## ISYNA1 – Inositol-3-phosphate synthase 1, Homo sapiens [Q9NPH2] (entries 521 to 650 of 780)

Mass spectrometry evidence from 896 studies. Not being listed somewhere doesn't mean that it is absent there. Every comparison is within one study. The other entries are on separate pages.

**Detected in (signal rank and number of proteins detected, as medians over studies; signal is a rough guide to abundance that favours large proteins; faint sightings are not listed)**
- urothelial cells | no. 5200 of 7500 (1 study)
- 1321N1 cells | no. 6600 of 11000 (1 study)

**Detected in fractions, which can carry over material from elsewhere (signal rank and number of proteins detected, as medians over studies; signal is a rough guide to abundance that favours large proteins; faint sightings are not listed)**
- MDA-MB-468 cells, culture medium | no. 130 of 2400 (1 study)
- HEK293 cells, soluble fraction | no. 170 of 4300 (1 study)
- JEG-3 cells, extracellular vesicles (Homo sapiens with Zika virus) | no. 190 of 1600 (1 study)
- kidney organoids, cellular fraction | no. 410 of 4100 (1 study)
- K562 cells, NP-40-soluble fraction | no. 470 of 5400 (1 study)
- HEK293T cells, gel filtration complex fractions | no. 270 of 1500 (1 study)
- SW480 cells, culture medium | no. 500 of 5100 (1 study)
- HEK293 cells, cytosol | no. 350 of 2200 (2 studies, 220 to 480)
- HCT116 cells, culture medium | no. 370 of 2400 (2 studies, 290 to 440)
- SUIT-2 cells, culture medium | no. 350 of 1900 (1 study)
- 1411H cells, culture medium | no. 260 of 990 (1 study)
- PANC-1 cells, culture medium | no. 440 of 2800 (1 study)
- blood serum, depleted of abundant proteins | no. 260 of 980 (2 studies, 230 to 290)
- HCT116 cells, cytoplasm | no. 470 of 3000 (2 studies, 430 to 510)
- BxPC-3 cells, culture medium | no. 430 of 2600 (1 study)
- lung cancer cell lines, culture medium | no. 570 of 4100 (1 study)
- JEG-3 cells, extracellular vesicles | no. 370 of 1600 (1 study)
- Man-13 embryonic stem cells, culture medium | no. 480 of 2300 (1 study)
- HEK293 cells, culture medium | no. 370 of 1300 (1 study)
- iPSC-derived motor neurons, synaptosomes | no. 620 of 3300 (1 study)
- HEK293F cells, cytoplasm | no. 830 of 5700 (1 study)
- brain microvascular endothelial cells, culture medium | no. 490 of 1700 (1 study)
- glioblastoma cells, culture medium | no. 580 of 2300 (1 study)
- foreskin fibroblasts, cytoplasm | no. 1000 of 5900 (1 study)
- pancreatic cancer cell lines, culture medium | no. 920 of 4100 (1 study)
- fetal cortex cerebroids, cellular CHAPS-soluble fraction | no. 760 of 2700 (1 study)
- LAPC-4 cells, extracellular vesicles | no. 1100 of 5600 (1 study)
- HNSCC cell lines, culture medium | no. 860 of 3000 (1 study)
- angular gyrus, sarkosyl-insoluble fraction | no. 1400 of 7500 (1 study)
- kidney organoids, extracellular matrix | no. 940 of 3500 (1 study)
- LNCaP cells, extracellular vesicles | no. 1000 of 3800 (1 study)
- HBEC34-KT cells, culture medium | no. 1200 of 5000 (1 study)
- HCT116 cells, membranes | no. 1000 of 3800 (1 study)
- cancer-associated fibroblasts, culture medium | no. 1100 of 4100 (1 study)
- cerebral cortex, microvessels | no. 1600 of 6100 (1 study)

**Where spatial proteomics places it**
- cytosol | Flp-In 293 cells, HEK293 cells, iPSC-CMs, A549 cells

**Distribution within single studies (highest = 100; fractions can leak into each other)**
- bone cancer cell lines 100, endometrium cancer cell lines 48, pleura cancer cell lines 42, breast cancer cell lines 34, down to central nervous system cancer cell lines 11
- HCC1187 cells 100, HCC70 cells 31, LCC2 cells 26, HCC1569 cells 22, down to SK-BR-3 cells 18
- CAL-51 cells 100, T47D cells 45, MDA-MB-157 cells 41, BT-20 cells 39, down to SUM149PT cells 19
- MDA-MB-453 cells 100, SUM185PE cells 48, MDA-MB-468 cells 47, BT-549 cells 29, down to MDA-MB-231 cells 15
- neural progenitor cells 100, induced pluripotent stem cells 82, cortical neurons 22
- embryoid bodies 100, induced pluripotent stem cells 45, foreskin fibroblasts 19
- induced pluripotent stem cells 100, RKO cells 12, HT-29 cells 9
- embryoid bodies 100, embryonic stem cells 50, foreskin fibroblasts 33
- embryoid bodies 100, embryonic stem cells 55, foreskin fibroblasts 35
- SET-2 cells 100, UT-7 cells 98, HEL92.1.7 cells 66, THP-1 cells 39, down to SD-1 cells 1
- SK-MEL-1 cells 100, G-361 cells 12, SH-4 cells 8, A375 cells 6, down to SK-MEL-3 cells 5
- PEER cells 100, TANOUE cells 77, RPMI-8402 cells 76, REH cells 62, down to HPB-ALL cells 7
- TT cells 100, COR-L24 cells 77, KYSE-270 cells 20, SU.86.86 cells 14
- skull 100, vertebra 64, pelvis 50
- HCT116 cells 100, HEK293T cells 31, RPE1 cells 4, U2OS cells 4
- NCI-H2030 cells 100, K562 cells 58, SK-MEL-2 cells 36, MCF7 cells 27, down to LPS141 cells 3
- lung cancer cell lines culture medium 100, pancreatic cancer cell lines culture medium 61, cancer-associated fibroblasts culture medium 45, colorectal cancer cell lines culture medium 38
- MIA PaCa-2 cells 100, PANC-1 cells 98, SW1990 cells 73, HPAC cells 21, down to Panc 10.05 cells 2
- K562 cells 100, HepG2 cells 66, HEK293 cells 51, MCF7 cells 35, down to Jurkat cells 1
- NCI-H23 cells culture medium 100, NCI-H1975 cells culture medium 7
- A2780 cells 100, IGROV1 cells 69, KURAMOCHI cells 66, CaOV3 cells 64, down to JHOC-5 cells 9
- fractions of neural stem cells: cytosol 100, whole 89, nucleus 25
- MOLM-16 cells 100, K562 cells 19, NOMO-1 cells 6
- BT-549 cells 100, MCF10A cells 3, MDA-MB-231 cells 2

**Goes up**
- 22Rv1 prostate cancer cells vs benign RWPE-1 cells, both in MEM — human 22Rv1 prostate cancer cells vs human RWPE-1 benign prostate epithelial cells — 8.5-fold (n=3)
- EBV infection (4 days) vs uninfected — primary B cells isolated from human peripheral blood and cultured — 2.4-fold (n=3)
- EBV infection (7 days) vs uninfected — primary B cells isolated from human peripheral blood and cultured — 2.6-fold (n=3)
- EBV infection (14 days) vs uninfected — primary B cells isolated from human peripheral blood and cultured — 2.4-fold (n=3)
- c9+FTLD-TDP vs healthy control — brain tissue from human donors — 2-fold (n=10)
- BT-549 triple-negative breast cancer cells vs non-tumorigenic MCF-10A cells — human BT-549 breast cancer cells vs human MCF-10A breast epithelial cells — 37-fold (n=9)
- SARS-CoV-2 infection (24 h) vs mock — human Calu-3 cells — 2.4-fold (n=3)
- day 25 vs day 0 of differentiation — human cerebral organoids derived from stem cells — 1.7-fold (n=4)
- day 43 vs day 0 of differentiation — human cerebral organoids derived from stem cells — 2-fold (n=4)
- day 70 vs day 0 of differentiation — human cerebral organoids derived from stem cells — 1.7-fold (n=4)
- day 120 vs day 0 of differentiation — human cerebral organoids derived from stem cells — 1.5-fold (n=4)
- embryoid bodies vs iPSCs — embryoid bodies differentiated from human hi12 iPSCs vs human hi12 induced pluripotent stem cells — 2.1-fold (n=3)
- embryoid body differentiation vs undifferentiated stem cells — embryoid bodies differentiated from human H9 embryonic stem cells vs human H9 embryonic stem cells — 1.9-fold (n=3)
- embryoid body differentiation vs undifferentiated stem cells — embryoid bodies differentiated from human HS980 embryonic stem cells vs human HS980 embryonic stem cells — 1.8-fold (n=3)
- cerebral amyloid angiopathy vs non-demented controls (Braak 0-3) — frontal cortex tissue homogenates from human donors — 1.5-fold (n=5)
- MG132 vs untreated, in wild type — mitochondria isolated from human HEK293 cells — 1.8-fold (n=3)
- COX6B1 knockout vs wild type — human HEK293 cells — 1.6-fold (n=3)
- 15 µM BI8626 (24 h) vs DMSO vehicle — human HEK293T cells — 1.6-fold (n=4)
- MG132 vs DMSO in cysteine-free medium — human HEK293T cells — 2-fold (n=4)
- HNF4A DNA-binding domain deletion vs wild type, at day 9 — hepatic progenitor cells (day 9 of differentiation) derived from human embryonic stem cells — 2.3-fold (n=4)
- HNF4A DNA-binding domain deletion vs wild type, at day 16 — immature hepatocytes (day 16 of differentiation) derived from human embryonic stem cells — 2.8-fold (n=4)
- testosterone, follistatin and myokine cocktail combined vs untreated — human embryonic stem cell-derived skeletal muscle myotubes (GENEA016 line) differentiated in culture — 1.6-fold (n=3)
- follistatin vs untreated — human embryonic stem cell-derived skeletal muscle myotubes (GENEA016 line) differentiated in culture — 2-fold (n=3)
- PHD2 and GSTP1 double knockout vs control — human HT29 colorectal cancer cells — 3-fold (n=3)
- iPSC 201B7 vs parental dermal fibroblasts — human induced pluripotent stem cells 201B7 vs human dermal fibroblasts HDF1388 in culture — 45-fold (n=3)
- day 17 of differentiation vs day 0 — human induced pluripotent stem cells differentiated into keratinocytes in culture — 3.2-fold (n=5)
- ATP6V1E1 knockdown vs non-targeting control — lysosomes isolated by Lyso-IP from human K562 CRISPRi cells (total lysosomal extract) — 1.6-fold (n=3)
- day 34 vs day 22 of differentiation — kidney organoids differentiated from human induced pluripotent stem cells — 1.7-fold (n=3)
- severe alcohol-related hepatitis vs healthy liver — RIPA-soluble protein fraction of human liver tissue — 2.9-fold (n=11)
- co-culture with neural progenitor cells vs spheroids alone — human MCF-7 breast cancer cells FACS-sorted from 3D spheroids — 1.9-fold (n=4)
- cisplatin-resistant vs cisplatin-sensitive — human MDA-MB-231 triple-negative breast cancer cells — 1.8-fold (n=3)
- cisplatin-resistant vs cisplatin-sensitive — human MDA-MB-231 triple-negative breast cancer cells — 1.5-fold (n=3)
- M1 polarization (LPS + IFN-gamma) vs M2 polarization (IL-4 + IL-13) — in vitro polarized macrophages derived from blood monocytes of healthy donors — quantified only in M1 macrophages (n=3)
- IGF1 supplementation vs none, day 3 of differentiation — primary human myotubes differentiated in culture from skeletal muscle myoblasts in serum-free medium — 3.8-fold (n=4)
- IGF1 supplementation vs none, day 5 of differentiation — primary human myotubes differentiated in culture from skeletal muscle myoblasts in serum-free medium — 2-fold (n=4)
- IGF1 supplementation vs none, day 7 of differentiation — primary human myotubes differentiated in culture from skeletal muscle myoblasts in serum-free medium — 1.7-fold (n=4)
- IGF1 supplementation vs none, day 8 of differentiation — primary human myotubes differentiated in culture from skeletal muscle myoblasts in serum-free medium — 1.7-fold (n=4); this study has 4 more such comparisons
- day 21 neural stem cells vs day 0 iPSCs — 3D neural stem cell spheroids derived from human SBAD2 iPSCs by neural induction vs human SBAD2 induced pluripotent stem cells — 2.8-fold (n=5)
- EZH2 inhibitor vs DMSO — human OCI-Ly18 diffuse large B cell lymphoma cells — quantified only in EZH2 inhibitor (n=4)
- DOT1L inhibitor plus EZH2 inhibitor vs DMSO — human OCI-Ly18 diffuse large B cell lymphoma cells — 2.7-fold (n=4)
- DOT1L inhibitor plus EZH2 inhibitor vs DMSO — human OCI-Ly8 diffuse large B cell lymphoma cells — 1.8-fold (n=4)
- sotorasib plus JWJ-01-306 vs sotorasib alone (5 days) — human pancreatic ductal adenocarcinoma cells — 1.5-fold (n=3)
- day 59 duct-like organoids vs day 13 pancreatic progenitors — pancreatic cells differentiated in vitro from human embryonic stem cell line HUES8 — 1.4-fold (n=3)
- PC3 prostate cancer cells vs benign RWPE-1 cells, both in MEM — human PC3 prostate cancer cells vs human RWPE-1 benign prostate epithelial cells — 2.5-fold (n=3)
- KSFM vs MEM culture medium in RWPE-1 cells — human RWPE-1 benign prostate epithelial cells — 1.9-fold (n=3)
- retinoic acid (7 days) vs vehicle — human SH-SY5Y neuroblastoma cells — 3-fold (n=3)
- differentiated vs undifferentiated, wild type — human SH-SY5Y neuroblastoma cells — 1.9-fold (n=3)
- FT671 vs DMSO, undifferentiated — human SH-SY5Y neuroblastoma cells — 3.2-fold (n=3)
- retinoic acid in 10% FBS for 6 days vs undifferentiated — human SH-SY5Y neuroblastoma cells — 1.9-fold (n=3)
- retinoic acid then retinoic acid plus TPA in 10% FBS for 6 days vs undifferentiated — human SH-SY5Y neuroblastoma cells — 2.2-fold (n=3)
- retinoic acid in 3% FBS for 6 days vs undifferentiated — human SH-SY5Y neuroblastoma cells — 2-fold (n=3)
- retinoic acid then retinoic acid plus TPA in 3% FBS for 6 days vs undifferentiated — human SH-SY5Y neuroblastoma cells — 2.4-fold (n=3)
- differentiation for 10 days vs undifferentiated, wild type — human SH-SY5Y neuroblastoma cells — 1.8-fold (n=3)
- 500 nM decitabine vs untreated — human SKOV3-IP1 ovarian cancer cells — 14-fold (n=3)
- leiomyosarcoma vs undifferentiated pleomorphic sarcoma — formalin-fixed paraffin-embedded soft tissue sarcoma tumours from patients — 2.7-fold (n=10)
- synovial sarcoma vs undifferentiated pleomorphic sarcoma — formalin-fixed paraffin-embedded soft tissue sarcoma tumours from patients — 6.3-fold (n=8)
- 4 days vs 0 min of differentiation — human pluripotent stem cells differentiating into cerebral organoids — 2.1-fold (n=4)
- 8 days vs 0 min of differentiation — human pluripotent stem cells differentiating into cerebral organoids — 3.4-fold (n=4)
- early-onset Alzheimer's disease vs age-matched cognitively unimpaired younger controls — post-mortem middle temporal lobe grey matter from human donors — 2.1-fold (n=11)
- TNF plus cycloheximide (24 h) vs before treatment — culture supernatant of human THP-1 cells — 1.7-fold (n=4)

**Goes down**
- CR-1-31-B (10 nM, 36 h) vs DMSO — human A375 melanoma cells — 1.5-fold (n=4)
- BRAF-inhibitor-resistant A375R vs parental A375, both DMSO-treated — BRAF-inhibitor-resistant human A375R melanoma cells selected with PLX4032 vs human A375 melanoma cells — 3.1-fold (n=4)
- dexamethasone (1 µM, 48 h) vs untreated — human A549 lung adenocarcinoma cells — 3.9-fold (n=4)
- 3D culture vs 2D adherent culture, control shGFP cells — human A673 Ewing sarcoma cells — 1.3-fold (n=3)
- term vs second trimester gestation — extracellular vesicles isolated from human amniotic fluid — 2-fold (n=6)
- colorectal cancer tumor vs adjacent normal tissue — colon tissue from colorectal cancer patients — 1.7-fold (n=45)
- differentiated cells vs stem cells — differentiated epithelial cells of human colon organoids grown in vitro vs stem cells of human colon organoids grown in vitro — 1.9-fold (n=3)
- 1% O2 vs 20% O2 for 7 days — primary human coronary artery endothelial cells cultured for 7 days — 1.6-fold (n=5)